== Supernatant proteins of human U937 cells after 7 h of TNF-induced necroptosis compared with TNF-induced apoptosis ==

In this comparison, U937 human myeloid cells were given TNF plus a Smac mimetic, with or without the pan-caspase inhibitor IDN-6556. Without the inhibitor the cells die by caspase-dependent apoptosis. With it they switch to necroptosis, which depends on RIPK3 and MLKL and ends in membrane rupture. Culture supernatants from the two death modes were compared after 7 h.

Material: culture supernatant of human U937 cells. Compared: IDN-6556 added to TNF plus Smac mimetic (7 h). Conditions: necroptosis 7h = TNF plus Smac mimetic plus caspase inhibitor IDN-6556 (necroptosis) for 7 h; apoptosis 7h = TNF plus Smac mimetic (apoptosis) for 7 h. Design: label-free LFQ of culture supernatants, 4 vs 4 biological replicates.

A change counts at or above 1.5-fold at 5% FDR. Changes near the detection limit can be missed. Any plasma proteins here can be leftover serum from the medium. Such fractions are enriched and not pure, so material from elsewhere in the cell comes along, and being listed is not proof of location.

Of 2011 proteins tested, 52 were higher and 89 lower in “necroptosis 7h” than in “apoptosis 7h”.

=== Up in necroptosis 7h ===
gene,accession,name,fold change,replicates agreeing,q
PTMA,P06454,Prothymosin alpha,5.8×,4/4,0.01
ADAR,P55265,Double-stranded RNA-specific adenosine deaminase,5.1×,4/4,0.0004
VAPB,O95292,Vesicle-associated membrane protein-associated protein B/C,4.6×,4/4,0.01
TARDBP,Q13148,TAR DNA-binding protein 43,4.2×,4/4,0.02
RFC5,P40937,Replication factor C subunit 5,4.2×,4/4,0.009
TSN,Q15631,Translin,4.1×,4/4,0.04
CNPY2,Q9Y2B0,Protein canopy homolog 2,4×,4/4,0.006
YTHDF3,Q7Z739,YTH domain-containing family protein 3,4×,2/2,0.03
PDCD11,Q14690,Protein RRP5 homolog,3.4×,4/4,0.02
XRN2,Q9H0D6,5'-3' exoribonuclease 2,3.4×,4/4,0.003
RPS23,P62266,Small ribosomal subunit protein uS12,3.3×,4/4,0.001
STOM,P27105,Stomatin,3.3×,4/4,0.01
RPS13,P62277,Small ribosomal subunit protein uS15,3.1×,4/4,0.02
NOP58,Q9Y2X3,Nucleolar protein 58,3×,4/4,0.04
LRRC59,Q96AG4,Leucine-rich repeat-containing protein 59,3×,4/4,0.03
NOLC1,Q14978,Nucleolar and coiled-body phosphoprotein 1,2.9×,4/4,0.03
MYDGF,Q969H8,Myeloid-derived growth factor,2.9×,4/4,0.01
BID,P55957,BH3-interacting domain death agonist,2.9×,4/4,0.01
TXNDC5,Q8NBS9,Thioredoxin domain-containing protein 5,2.8×,4/4,0.03
RBM14,Q96PK6,RNA-binding protein 14,2.8×,4/4,0.02
TRA2B,P62995,Transformer-2 protein homolog beta,2.7×,4/4,0.02
HNRNPH2,P55795,Heterogeneous nuclear ribonucleoprotein H2,2.7×,4/4,0.04
DYNLL1,P63167,"Dynein light chain 1, cytoplasmic",2.7×,4/4,0.004
PDIA6,Q15084,Protein disulfide-isomerase A6,2.7×,4/4,0.003
SRSF6,Q13247,Serine/arginine-rich splicing factor 6,2.6×,4/4,0.007
ARHGEF1,Q92888,Rho guanine nucleotide exchange factor 1,2.6×,4/4,0.003
SRPRA,P08240,Signal recognition particle receptor subunit alpha,2.5×,4/4,0.03
EIF4G2,P78344,Eukaryotic translation initiation factor 4 gamma 2,2.5×,4/4,0.04
HNRNPA3,P51991,Heterogeneous nuclear ribonucleoprotein A3,2.4×,4/4,0.03
MESD,Q14696,LRP chaperone MESD,2.4×,4/4,0.006
TXLNA,P40222,Alpha-taxilin,2.4×,3/3,0.04
RBM39,Q14498,RNA-binding protein 39,2.4×,4/4,0.04
RASAL3,Q86YV0,RAS protein activator like-3,2.4×,4/4,0.04
ARHGEF6,Q15052,Rho guanine nucleotide exchange factor 6,2.3×,4/4,0.02
DDX3X/DDX3Y,O00571,ATP-dependent RNA helicase DDX3X,2.2×,4/4,0.03
TOP2B,Q02880,DNA topoisomerase 2-beta,2.2×,4/4,0.006
RAE1,P78406,mRNA export factor RAE1,2.2×,4/4,0.04
TRA2A,Q13595,Transformer-2 protein homolog alpha,2.2×,4/4,0.04
SRSF3,P84103,Serine/arginine-rich splicing factor 3,2.1×,4/4,0.03
RAB3GAP2,Q9H2M9,Rab3 GTPase-activating protein non-catalytic subunit,2.1×,4/4,0.04
SRP72,O76094,Signal recognition particle subunit SRP72,2.1×,4/4,0.02
COLGALT1,Q8NBJ5,Procollagen galactosyltransferase 1,2.1×,4/4,0.04
TSR1,Q2NL82,Pre-rRNA-processing protein TSR1 homolog,2.1×,4/4,0.03
SUPT5H,O00267,Transcription elongation factor SPT5,2×,4/4,0.03
SRSF7,Q16629,Serine/arginine-rich splicing factor 7,2×,4/4,0.04
DYNC1H1,Q14204,Cytoplasmic dynein 1 heavy chain 1,1.9×,4/4,0.005
DDX5,P17844,Probable ATP-dependent RNA helicase DDX5,1.9×,4/4,0.02
HSPA5,P11021,Endoplasmic reticulum chaperone BiP,1.8×,4/4,0.02
CALR,P27797,Calreticulin,1.8×,4/4,0.03
PRKCSH,P14314,Glucosidase 2 subunit beta,1.7×,4/4,0.04
CAPRIN1,Q14444,Caprin-1,1.7×,4/4,0.04

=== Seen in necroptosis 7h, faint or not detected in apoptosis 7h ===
gene,accession,name,replicates detected
DOCK2,Q92608,Dedicator of cytokinesis protein 2,4/4

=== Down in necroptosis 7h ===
gene name,protein id,protein name,fold change,replicates agreeing,q
H2AC18/H2AC20,Q6FI13,Histone H2A type 2-A,52×,4/4,0.0002
NUCB1,Q02818,Nucleobindin-1,36×,4/4,8e-06
H4C1,P62805,Histone H4,30×,4/4,4e-06
CLSTN1,O94985,Calsyntenin-1,25×,3/3,0.001
CFD,P00746,Complement factor D,22×,3/3,0.001
H2AZ1/H2AZ2,P0C0S5,Histone H2A.Z,22×,4/4,0.0001
CLEC11A,Q9Y240,C-type lectin domain family 11 member A,19×,4/4,0.0001
LRG1,P02750,Leucine-rich alpha-2-glycoprotein,16×,3/3,2e-05
H2BC12/H2BC4/H2BC12L,O60814,Histone H2B type 1-K,15×,4/4,1e-05
IGFBP2,P18065,Insulin-like growth factor-binding protein 2,15×,2/2,0.0001
CST7,O76096,Cystatin-F,14×,3/3,3e-05
QSOX1,O00391,Sulfhydryl oxidase 1,14×,4/4,1e-05
IGFBP7,Q16270,Insulin-like growth factor-binding protein 7,11×,3/3,0.0005
H3-3A,P84243,Histone H3.3,11×,4/4,0.0003
AZU1,P20160,Azurocidin,11×,2/2,0.01
SRGN,P10124,Serglycin,9.6×,4/4,0.0001
LAIR1,Q6GTX8,Leukocyte-associated immunoglobulin-like receptor 1,9.3×,4/4,0.0003
LILRA2,Q8N149,Leukocyte immunoglobulin-like receptor subfamily A member 2,9×,2/2,0.003
ANXA1,P04083,Annexin A1,8.3×,4/4,0.0002
CST3,P01034,Cystatin-C,8×,4/4,0.001
MACROH2A1,O75367,Core histone macro-H2A.1,7.8×,4/4,9e-05
MRC2,Q9UBG0,C-type mannose receptor 2,7.3×,3/3,0.004
H1-3,P16402,Histone H1.3,7.1×,4/4,8e-06
H1-5,P16401,Histone H1.5,7×,4/4,0.0009
TPSAB1/TPSB2,Q15661,Tryptase alpha/beta-1,5.9×,4/4,0.0005
DAG1,Q14118,Dystroglycan 1,5.6×,3/3,0.002
SIRPA,P78324,Tyrosine-protein phosphatase non-receptor type substrate 1,5×,4/4,0.004
CD33,P20138,Myeloid cell surface antigen CD33,4.9×,4/4,0.04
ACY1,Q03154,Aminoacylase-1,4.8×,4/4,0.0008
BCAP31,P51572,B-cell receptor-associated protein 31,4.7×,4/4,0.02
GALNT2,Q10471,Polypeptide N-acetylgalactosaminyltransferase 2,4.7×,2/2,0.03
RETN,Q9HD89,Resistin,4.6×,2/2,0.003
APP,P05067,Amyloid-beta precursor protein,4.6×,4/4,0.02
APLP2,Q06481,Amyloid beta precursor like protein 2,4.6×,4/4,0.002
RPS25,P62851,Small ribosomal subunit protein eS25,4.5×,4/4,0.001
CPNE1,Q99829,Copine-1,4.5×,4/4,0.001
ANXA5,P08758,Annexin A5,4.4×,4/4,0.03
B2M,P61769,Beta-2-microglobulin,4.4×,4/4,0.001
CTSB,P07858,Cathepsin B,4.3×,4/4,0.04
VAMP7,P51809,Vesicle-associated membrane protein 7,4.3×,3/3,0.01
NECTIN1,Q15223,Nectin-1,3.9×,2/2,0.04
SDF4,Q9BRK5,45 kDa calcium-binding protein,3.8×,4/4,0.0005
RPL34,P49207,Large ribosomal subunit protein eL34,3.8×,4/4,0.005
SERPINB1,P30740,Leukocyte elastase inhibitor,3.7×,4/4,0.0008
SORL1,Q92673,Sortilin-related receptor,3.6×,4/4,0.02
ECM1,Q16610,Extracellular matrix protein 1,3.5×,3/3,0.006
RPL36,Q9Y3U8,Large ribosomal subunit protein eL36,3.4×,4/4,0.004
RPL29,P47914,Large ribosomal subunit protein eL29,3.3×,4/4,0.006
SRI,P30626,Sorcin,3.3×,2/2,0.03
ZNF326,Q5BKZ1,DBIRD complex subunit ZNF326,3.2×,2/2,0.02
CD93,Q9NPY3,Complement component C1q receptor,3.2×,4/4,0.01
HP1BP3,Q5SSJ5,Heterochromatin protein 1-binding protein 3,3.2×,4/4,0.005
H1-10,Q92522,Histone H1.10,3.2×,3/3,0.02
CD44,P16070,CD44 antigen,3.1×,4/4,0.04
RPL35,P42766,Large ribosomal subunit protein uL29,3.1×,4/4,0.01
NUCB2,P80303,Nucleobindin-2,3.1×,4/4,0.0009
CYCS,P99999,Cytochrome c,3×,4/4,0.005
MIF,P14174,Macrophage migration inhibitory factor,2.9×,4/4,0.04
SON,P18583,Protein SON,2.9×,4/4,0.02
SERPINB6,P35237,Serpin B6,2.7×,4/4,0.04
FAM50A,Q14320,Protein FAM50A,2.6×,4/4,0.03
PPP1R14B,Q96C90,Protein phosphatase 1 regulatory subunit 14B,2.5×,3/3,0.04
ABRACL,Q9P1F3,Costars family protein ABRACL,2.5×,4/4,0.05
SNW1,Q13573,SNW domain-containing protein 1,2.5×,4/4,0.01
ANXA2/ANXA2P2,P07355,Annexin A2,2.3×,4/4,0.004
RPL13,P26373,Large ribosomal subunit protein eL13,2.3×,4/4,0.007
PFDN5,Q99471,Prefoldin subunit 5,2.3×,4/4,0.04
PSMA7,O14818,Proteasome subunit alpha type-7,2.3×,4/4,0.006
RPL19,P84098,Large ribosomal subunit protein eL19,2.3×,4/4,0.04
HMGCS1,Q01581,"Hydroxymethylglutaryl-CoA synthase, cytoplasmic",2.2×,4/4,0.01
LSM5,Q9Y4Y9,U6 snRNA-associated Sm-like protein LSm5,2.2×,4/4,0.01
PSMA3,P25788,Proteasome subunit alpha type-3,2.1×,4/4,0.04
TPM3,P06753,Tropomyosin alpha-3 chain,2.1×,4/4,0.05
GSR,P00390,"Glutathione reductase, mitochondrial",2.1×,4/4,0.01
CCDC124,Q96CT7,Coiled-coil domain-containing protein 124,2.1×,4/4,0.03
HPRT1,P00492,Hypoxanthine-guanine phosphoribosyltransferase,2×,4/4,0.04
SARNP,P82979,SAP domain-containing ribonucleoprotein,2×,4/4,0.04
PSAT1,Q9Y617,Phosphoserine aminotransferase,1.9×,4/4,0.02
PAFAH1B3,Q15102,Platelet-activating factor acetylhydrolase IB subunit alpha1,1.9×,4/4,0.02
RPL18,Q07020,Large ribosomal subunit protein eL18,1.9×,4/4,0.04
RPL8,P62917,Large ribosomal subunit protein uL2,1.8×,4/4,0.02
PEBP1,P30086,Phosphatidylethanolamine-binding protein 1,1.7×,4/4,0.04
AK2,P54819,"Adenylate kinase 2, mitochondrial",1.7×,4/4,0.04
STMN1,P16949,Stathmin,1.7×,4/4,0.04
CFL1,P23528,Cofilin-1,1.6×,4/4,0.04

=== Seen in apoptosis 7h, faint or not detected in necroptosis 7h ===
symbol,protein id,protein name,replicates detected
MMP2,P08253,72 kDa type IV collagenase,4/4
CLU,P10909,Clusterin,4/4
HMGA1,P17096,High mobility group protein HMG-I/HMG-Y,4/4
FCER2,P06734,Low affinity immunoglobulin epsilon Fc receptor,4/4

Histones, including H2A, H2B, H4, H3.3, macroH2A.1 and linker histones, are far lower in necroptotic than in apoptotic supernatants, consistent with nucleosome release being a feature of apoptosis. The proteins higher in necroptosis are mainly RNA-binding, nucleolar and ER-resident, including ADAR, TDP-43, prothymosin alpha, PDIA6, SRP72 and the SRP receptor subunit SRPRA. BID is also higher, which may reflect the uncleaved protein when caspases are blocked.